guanylate kinase (GUK1), Equus caballus

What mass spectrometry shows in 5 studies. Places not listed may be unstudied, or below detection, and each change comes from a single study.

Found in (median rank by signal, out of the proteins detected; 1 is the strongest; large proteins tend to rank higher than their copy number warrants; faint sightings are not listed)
- left ventricle  no. 1400 of 3600 (2 studies, 740 to 2000)
- right atrium  no. 1500 of 3900 (2 studies, 820 to 2100)
- common digital extensor tendon  no. 1600 of 3800 (1 study)
- right ventricle  no. 1900 of 4600 (1 study)
- superficial digital flexor tendon  no. 1900 of 4600 (1 study)
- left atrium  no. 1600 of 3100 (3 studies, 850 to 2000)
- deep digital flexor tendon  no. 2000 of 3900 (1 study)
- myofibroblasts  no. 1900 of 3200 (1 study)